# Probable two-component response regulator (PA3346), Pseudomonas aeruginosa

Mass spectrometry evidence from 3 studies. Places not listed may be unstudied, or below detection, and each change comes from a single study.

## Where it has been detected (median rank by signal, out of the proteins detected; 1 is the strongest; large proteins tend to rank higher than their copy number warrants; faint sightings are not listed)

* cultured cells  no. 1600 of 4000 (2 studies, 920 to 2300)

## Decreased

* oxaborole-resistant mutant 10 vs wild type [Pseudomonas aeruginosa cultured in LB medium to early stationary phase]: 2.2× (n=4)
* oxaborole-resistant mutant 11 vs wild type [Pseudomonas aeruginosa cultured in LB medium to early stationary phase]: 2.7× (n=4)